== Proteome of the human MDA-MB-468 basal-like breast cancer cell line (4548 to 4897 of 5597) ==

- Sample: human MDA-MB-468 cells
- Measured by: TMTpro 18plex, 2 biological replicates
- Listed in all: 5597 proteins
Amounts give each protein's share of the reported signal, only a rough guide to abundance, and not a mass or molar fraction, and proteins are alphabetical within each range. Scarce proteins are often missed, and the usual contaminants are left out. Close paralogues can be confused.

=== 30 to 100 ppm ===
ABCA12 (Glucosylceramide transporter ABCA12); ABCC4 (ATP-binding cassette sub-family C member 4); ABCD1 (ATP-binding cassette sub-family D member 1); ABTB2 (Ankyrin repeat and BTB/POZ domain-containing protein 2); ACBD7 (Acyl-CoA-binding domain-containing protein 7); ACSS3 (Acyl-CoA synthetase short-chain family member 3, mitochondrial); ADD3 (Gamma-adducin); AGPAT1 (1-acyl-sn-glycerol-3-phosphate acyltransferase alpha); AHCYL2 (Adenosylhomocysteinase 3); AKAP11 (A-kinase anchor protein 11); AKR7A2 (Aflatoxin B1 aldehyde reductase member 2); ALG11 (GDP-Man:Man(3)GlcNAc(2)-PP-Dol alpha-1,2-mannosyltransferase); AP4B1 (AP-4 complex subunit beta-1); AP4M1 (AP-4 complex subunit mu-1); AP5S1 (AP-5 complex subunit sigma-1); APLP2 (Amyloid beta precursor like protein 2); APOBEC3F (DNA dC->dU-editing enzyme APOBEC-3F); APPL2 (DCC-interacting protein 13-beta); APTX (Aprataxin); ARAF (Serine/threonine-protein kinase A-Raf); ARAP3 (Arf-GAP with Rho-GAP domain, ANK repeat and PH domain-containing protein 3); ARHGAP27 (Rho GTPase-activating protein 27); ARL6IP1 (ADP-ribosylation factor-like protein 6-interacting protein 1); ARMCX3 (Armadillo repeat-containing X-linked protein 3); ARPP19 (cAMP-regulated phosphoprotein 19); ARRB1 (Beta-arrestin-1); ASAP3 (Arf-GAP with SH3 domain, ANK repeat and PH domain-containing protein 3); ASPM (Abnormal spindle-like microcephaly-associated protein).
ATAD3B (ATPase family AAA domain-containing protein 3B); ATG101 (Autophagy-related protein 101); ATG2B (Autophagy-related protein 2 homolog B); ATP11B (Phospholipid-transporting ATPase IF); BCL10 (B-cell lymphoma/leukemia 10); BCL7B (B-cell CLL/lymphoma 7 protein family member B); BLM (RecQ-like DNA helicase BLM); BNIP2 (BCL2/adenovirus E1B 19 kDa protein-interacting protein 2); BRIP1 (Fanconi anemia group J protein); C1orf52 (UPF0690 protein C1orf52); C2orf49 (Ashwin); C5orf24 (UPF0461 protein C5orf24); C7orf25 (UPF0415 protein C7orf25); CAB39L (Calcium-binding protein 39-like); CADPS2 (Calcium-dependent secretion activator 2); CASC3 (Protein CASC3); CAV2 (Caveolin-2); CCDC186 (Coiled-coil domain-containing protein 186); CCDC51 (Mitochondrial potassium channel); CCDC88A (Girdin); CCDC88C (Protein Daple); CCDC93 (Coiled-coil domain-containing protein 93); CCDC97 (Coiled-coil domain-containing protein 97); CCNT1 (Cyclin-T1); CD276 (CD276 antigen); CD81 (CD81 antigen); CDH2 (Cadherin-2); CENPN (Centromere protein N).
CERS4 (Ceramide synthase 4); CERS6 (Ceramide synthase 6); CHLSN (Protein cholesin); CIAO2A (Cytosolic iron-sulfur assembly component 2A); CKS1B (Cyclin-dependent kinases regulatory subunit 1); CLCN7 (H(+)/Cl(-) exchange transporter 7); CLK1 (Dual specificity protein kinase CLK1); CLP1 (Polyribonucleotide 5'-hydroxyl-kinase Clp1); CMIP (C-Maf-inducing protein); CNOT3 (CCR4-NOT transcription complex subunit 3); CNOT6 (CCR4-NOT transcription complex subunit 6); COA1 (Cytochrome c oxidase assembly factor 1 homolog); COL6A1 (Collagen alpha-1(VI) chain); COMMD10 (COMM domain-containing protein 10); COQ5 (2-methoxy-6-polyprenyl-1,4-benzoquinol methylase, mitochondrial); CPNE2 (Copine-2); CPPED1 (Serine/threonine-protein phosphatase CPPED1); CTIF (CBP80/20-dependent translation initiation factor); CUL7 (Cullin-7); DCAKD (Dephospho-CoA kinase domain-containing protein); DENND4A (C-myc promoter-binding protein); DFFB (DNA fragmentation factor subunit beta); DMAP1 (DNA methyltransferase 1-associated protein 1); DNAJA3 (DnaJ homolog subfamily A member 3, mitochondrial); DNPH1 (5-hydroxymethyl-dUMP N-hydrolase); DPAGT1 (UDP-N-acetylglucosamine--dolichyl-phosphate N-acetylglucosaminephosphotransferase); DSC2 (Desmocollin-2); DTL (Denticleless protein homolog).
DTNBP1 (Dysbindin); DYNLT1 (Dynein light chain Tctex-type 1); EIF1B (Eukaryotic translation initiation factor 1b); EIF2AK4 (eIF-2-alpha kinase GCN2); EIF4EBP1 (Eukaryotic translation initiation factor 4E-binding protein 1); EMC8 (ER membrane protein complex subunit 8); ENAM (Enamelin); ENPP1 (Ectonucleotide pyrophosphatase/phosphodiesterase family member 1); ENSA (Alpha-endosulfine); EPB41 (Protein 4.1); EPHX4 (Epoxide hydrolase 4); EXOG (Nuclease EXOG, mitochondrial); EXOSC4 (Exosome complex component RRP41); FA2H (Fatty acid 2-hydroxylase); FAM136A (Protein FAM136A); FAM20C (Extracellular serine/threonine protein kinase FAM20C); FAM83A (Protein FAM83A); FAM8A1 (Protein FAM8A1); FANCA (Fanconi anemia group A protein); FER (Tyrosine-protein kinase Fer); FERMT1 (Fermitin family homolog 1); FIZ1 (Flt3-interacting zinc finger protein 1); FMNL1 (Formin-like protein 1); FOXO3 (Forkhead box protein O3); FRMD8 (FERM domain-containing protein 8); GALNS (N-acetylgalactosamine-6-sulfatase); GCAT (2-amino-3-ketobutyrate coenzyme A ligase, mitochondrial); GGT7 (Glutathione hydrolase 7).
GLCCI1 (Glucocorticoid-induced transcript 1 protein); GLRX5 (Glutaredoxin-related protein 5, mitochondrial); GNAI2 (Guanine nucleotide-binding protein G(i) subunit alpha-2); GOLGA1 (Golgin subfamily A member 1); GPAT3 (Glycerol-3-phosphate acyltransferase 3); GPAT4 (Glycerol-3-phosphate acyltransferase 4); GPATCH2 (G patch domain-containing protein 2); GRHL1 (Grainyhead-like protein 1 homolog); GRHL2 (Grainyhead-like protein 2 homolog); GSTM4 (Glutathione S-transferase Mu 4); GTF2A1 (Transcription initiation factor IIA subunit 1); GTF2H2 (General transcription factor IIH subunit 2); GTF3C3 (General transcription factor 3C polypeptide 3); H3-3A (Histone H3.3); HIRA (Protein HIRA); HMGCL (Hydroxymethylglutaryl-CoA lyase, mitochondrial); HMGN3 (High mobility group nucleosome-binding domain-containing protein 3); HMOX1 (Heme oxygenase 1); HMOX2 (Heme oxygenase 2); HS2ST1 (Heparan sulfate 2-O-sulfotransferase 1); IER3IP1 (Immediate early response 3-interacting protein 1); IMP4 (U3 small nucleolar ribonucleoprotein protein IMP4); IRF2BP2 (Interferon regulatory factor 2-binding protein 2); ITGB6 (Integrin beta-6); IVL (Involucrin); JADE3 (Protein Jade-3); KCTD15 (BTB/POZ domain-containing protein KCTD15); KIAA0930 (Uncharacterized protein KIAA0930).
KIAA1191 (Putative monooxygenase p33MONOX); KIF15 (Kinesin-like protein KIF15); KIF16B (Kinesin-like protein KIF16B); KIF1B (Kinesin-like protein KIF1B); KIF20A (Kinesin-like protein KIF20A); KLHL13 (Kelch-like protein 13); KMT2D (Histone-lysine N-methyltransferase 2D); KNSTRN (Small kinetochore-associated protein); LENG8 (Leukocyte receptor cluster member 8); LETMD1 (LETM1 domain-containing protein 1); LIN9 (Protein lin-9 homolog); LMCD1 (LIM and cysteine-rich domains protein 1); LRCH1 (Leucine-rich repeat and calponin homology domain-containing protein 1); LRCH3 (DISP complex protein LRCH3); LSM14A (Protein LSM14 homolog A); LSM3 (U6 snRNA-associated Sm-like protein LSm3); LSM7 (U6 snRNA-associated Sm-like protein LSm7); LZTS2 (Leucine zipper putative tumor suppressor 2); MAFG (Transcription factor MafG); MAP4K2 (Mitogen-activated protein kinase kinase kinase kinase 2); MAPRE3 (Microtubule-associated protein RP/EB family member 3); MBNL2 (Muscleblind-like protein 2); MCUB (Calcium uniporter regulatory subunit MCUb, mitochondrial); MED6 (Mediator of RNA polymerase II transcription subunit 6); METTL18 (Histidine protein methyltransferase 1 homolog); METTL4 (N(6)-adenine-specific methyltransferase METTL4); MFAP1 (Microfibrillar-associated protein 1); MFF (Mitochondrial fission factor).
MGLL (Monoglyceride lipase); MIER1 (Mesoderm induction early response protein 1); MIX23 (Protein MIX23); MLXIP (MLX-interacting protein); MORF4L2 (Mortality factor 4-like protein 2); MPG (DNA-3-methyladenine glycosylase); MPHOSPH8 (M-phase phosphoprotein 8); MRPL40 (Large ribosomal subunit protein mL40); MRPL58 (Large ribosomal subunit protein mL62); MT-ND2 (NADH-ubiquinone oxidoreductase chain 2); MTG2 (Mitochondrial ribosome-associated GTPase 2); MYL6B (Myosin light chain 6B); NAA20 (N-alpha-acetyltransferase 20); NAA38 (N-alpha-acetyltransferase 38, NatC auxiliary subunit); NCOA3 (Nuclear receptor coactivator 3); NDE1 (Nuclear distribution protein nudE homolog 1); NDUFAF3 (NADH dehydrogenase [ubiquinone] 1 alpha subcomplex assembly factor 3); NDUFB6 (NADH dehydrogenase [ubiquinone] 1 beta subcomplex subunit 6); NDUFS6 (NADH dehydrogenase [ubiquinone] iron-sulfur protein 6, mitochondrial); NEDD4 (E3 ubiquitin-protein ligase NEDD4); NME6 (Nucleoside diphosphate kinase 6); NOPCHAP1 (NOP protein chaperone 1); NPEPL1 (Probable aminopeptidase NPEPL1); NSD3 (Histone-lysine N-methyltransferase NSD3); NSRP1 (Nuclear speckle splicing regulatory protein 1); NUBPL (Iron-sulfur cluster transfer protein NUBPL); NUDT4 (Diphosphoinositol polyphosphate phosphohydrolase 2); NUF2 (Kinetochore protein Nuf2).
OGFOD3 (2-oxoglutarate and iron-dependent oxygenase domain-containing protein 3); OSBPL10 (Oxysterol-binding protein-related protein 10); P4HA2 (Prolyl 4-hydroxylase subunit alpha-2); PAAF1 (Proteasomal ATPase-associated factor 1); PAM16 (Mitochondrial import inner membrane translocase subunit TIM16); PAN2 (PAN2-PAN3 deadenylation complex catalytic subunit PAN2); PAPOLG (Poly(A) polymerase gamma); PCYOX1L (Prenylcysteine oxidase 1-like); PDE8A (High affinity cAMP-specific and IBMX-insensitive 3',5'-cyclic phosphodiesterase 8A); PDK2 ([Pyruvate dehydrogenase (acetyl-transferring)] kinase isozyme 2, mitochondrial); PDP1 ([Pyruvate dehydrogenase [acetyl-transferring]]-phosphatase 1, mitochondrial); PDZD11 (PDZ domain-containing protein 11); PEAK1 (Inactive tyrosine-protein kinase PEAK1); PFDN4 (Prefoldin subunit 4); PHACTR4 (Phosphatase and actin regulator 4); PIP4K2A (Phosphatidylinositol 5-phosphate 4-kinase type-2 alpha); PLEKHH3 (Pleckstrin homology domain-containing family H member 3); PLIN2 (Perilipin-2); POLE3 (DNA polymerase epsilon subunit 3); POLR2H (DNA-directed RNA polymerases I, II, and III subunit RPABC3); POMGNT1 (Protein O-linked-mannose beta-1,2-N-acetylglucosaminyltransferase 1); POMGNT2 (Protein O-linked-mannose beta-1,4-N-acetylglucosaminyltransferase 2); PPIL3 (Peptidyl-prolyl cis-trans isomerase-like 3); PPP1CA (Serine/threonine-protein phosphatase PP1-alpha catalytic subunit); PPP1R13B (Apoptosis-stimulating of p53 protein 1); PPP2CA (Serine/threonine-protein phosphatase 2A catalytic subunit alpha isoform); PRKACA (cAMP-dependent protein kinase catalytic subunit alpha); PRMT9 (Protein arginine N-methyltransferase 9).
PSMB8 (Proteasome subunit beta type-8); PTGES (Prostaglandin E synthase); PTK2B (Protein-tyrosine kinase 2-beta); PTPN6 (Tyrosine-protein phosphatase non-receptor type 6); PTPRA (Receptor-type tyrosine-protein phosphatase alpha); PTPRU (Receptor-type tyrosine-protein phosphatase U); PUM2 (Pumilio homolog 2); PYCR3 (Pyrroline-5-carboxylate reductase 3); QNG1 (Queuosine 5'-phosphate N-glycosylase/hydrolase); RAB43 (Ras-related protein Rab-43); RAB6D (Ras-related protein Rab-6D); RALYL (RNA-binding Raly-like protein); RAP1GAP (Rap1 GTPase-activating protein 1); RB1CC1 (RB1-inducible coiled-coil protein 1); RBM15B (Putative RNA-binding protein 15B); RBSN (Rabenosyn-5); RC3H2 (Roquin-2); RECQL5 (ATP-dependent DNA helicase Q5); REEP3 (Receptor expression-enhancing protein 3); REEP4 (Receptor expression-enhancing protein 4); RIPK2 (Receptor-interacting serine/threonine-protein kinase 2); RIPOR1 (Rho family-interacting cell polarization regulator 1); RLIM (E3 ubiquitin-protein ligase RLIM); RMI1 (RecQ-mediated genome instability protein 1); RNF10 (E3 ubiquitin-protein ligase RNF10); RNF25 (E3 ubiquitin-protein ligase RNF25); RNPS1 (RNA-binding protein with serine-rich domain 1); RP9 (Retinitis pigmentosa 9 protein).
RPS6KA4 (Ribosomal protein S6 kinase alpha-4); RPS6KA5 (Ribosomal protein S6 kinase alpha-5); RRAS2 (Ras-related protein R-Ras2); RSRC2 (Arginine/serine-rich coiled-coil protein 2); SCRN3 (Secernin-3); SEC11C (Signal peptidase complex catalytic subunit SEC11C); SEPHS2 (Selenide, water dikinase 2); SERINC1 (Serine incorporator 1); SF3B4 (Splicing factor 3B subunit 4); SHCBP1 (SHC SH2 domain-binding protein 1); SHPRH (E3 ubiquitin-protein ligase SHPRH); SLC12A7 (Solute carrier family 12 member 7); SLC20A1 (Sodium-dependent phosphate transporter 1); SLC25A16 (Solute carrier family 25 member 16); SLC25A30 (Kidney mitochondrial carrier protein 1); SLC25A4 (ADP/ATP translocase 1); SLC25A44 (Solute carrier family 25 member 44); SLC26A2 (Sulfate transporter); SLC39A7 (Zinc transporter SLC39A7); SLC7A5 (Large neutral amino acids transporter small subunit 1); SMAD5 (Mothers against decapentaplegic homolog 5); SMAP1 (Stromal membrane-associated protein 1); SMG7 (Nonsense-mediated mRNA decay factor SMG7); SMPD1 (Sphingomyelin phosphodiesterase); SMYD2 (N-lysine methyltransferase SMYD2); SMYD3 (Histone-lysine N-methyltransferase SMYD3); SNAP29 (Synaptosomal-associated protein 29); SNAP47 (Synaptosomal-associated protein 47).
SNX13 (Sorting nexin-13); SORBS2 (Sorbin and SH3 domain-containing protein 2); SPC24 (Kinetochore protein Spc24); SPECC1 (Cytospin-B); SREK1 (Splicing regulatory glutamine/lysine-rich protein 1); SRPK2 (SRSF protein kinase 2); SSH2 (Protein phosphatase Slingshot homolog 2); STXBP4 (Syntaxin-binding protein 4); STYX (Serine/threonine/tyrosine-interacting protein); SULT1A4 (Sulfotransferase 1A4); SUMO4 (Small ubiquitin-related modifier 4); SYNE3 (Nesprin-3); TAF6 (Transcription initiation factor TFIID subunit 6); TBCC (Tubulin-specific chaperone C); TBCEL (Tubulin-specific chaperone cofactor E-like protein); TCEA3 (Transcription elongation factor A protein 3); TEAD3 (Transcriptional enhancer factor TEF-5); TENT2 (Poly(A) RNA polymerase GLD2); TENT4A (Terminal nucleotidyltransferase 4A); TGS1 (Trimethylguanosine synthase); THEM4 (Acyl-coenzyme A thioesterase THEM4); THOC6 (THO complex subunit 6); TIGAR (Fructose-2,6-bisphosphatase TIGAR); TIMM10 (Mitochondrial import inner membrane translocase subunit Tim10); TMED1 (Transmembrane emp24 domain-containing protein 1); TMED5 (Transmembrane emp24 domain-containing protein 5); TMEM135 (Transmembrane protein 135); TMEM164 (Transmembrane protein 164).
TMEM167A (Protein kish-A); TMEM63A (Mechanosensitive cation channel TMEM63A); TOP3A (DNA topoisomerase 3-alpha); TP53BP2 (Apoptosis-stimulating of p53 protein 2); TRAM2 (Translocating chain-associated membrane protein 2); TRAPPC12 (Trafficking protein particle complex subunit 12); TRIM11 (E3 ubiquitin-protein ligase TRIM11); TRMT13 (tRNA:m(4)X modification enzyme TRM13 homolog); TRPS1 (Zinc finger transcription factor Trps1); TSC22D4 (TSC22 domain family protein 4); TTC17 (Tetratricopeptide repeat protein 17); TTC38 (Tetratricopeptide repeat protein 38); TUBB2A (Tubulin beta-2A chain); TXN2 (Thioredoxin, mitochondrial); UBA7 (Ubiquitin-like modifier-activating enzyme 7); UBB (Polyubiquitin-B); UBE2A (Ubiquitin-conjugating enzyme E2 A); UBE2R2 (Ubiquitin-conjugating enzyme E2 R2); UBIAD1 (UbiA prenyltransferase domain-containing protein 1); UNC93B1 (Protein unc-93 homolog B1); URI1 (Unconventional prefoldin RPB5 interactor 1); USP20 (Ubiquitin carboxyl-terminal hydrolase 20); VGLL4 (Transcription cofactor vestigial-like protein 4); VPS35L (VPS35 endosomal protein-sorting factor-like); VPS37B (Vacuolar protein sorting-associated protein 37B); WASF1 (Actin-binding protein WASF1); WDCP (WD repeat and coiled-coil-containing protein); WDR37 (WD repeat-containing protein 37).
WLS (Protein wntless homolog); XDH (Xanthine dehydrogenase/oxidase); XIAP (E3 ubiquitin-protein ligase XIAP); XPC (DNA repair protein complementing XP-C cells); YBX2 (Y-box-binding protein 2); ZC3H12A (Endoribonuclease ZC3H12A); ZDHHC21 (Palmitoyltransferase ZDHHC21); ZHX1 (Zinc fingers and homeoboxes protein 1); ZNF280D (Zinc finger protein 280D); ZNF318 (Zinc finger protein 318); ZNF451 (E3 SUMO-protein ligase ZNF451); ZNF512B (Zinc finger protein 512B); ZNHIT3 (Zinc finger HIT domain-containing protein 3); ZWILCH (Protein zwilch homolog).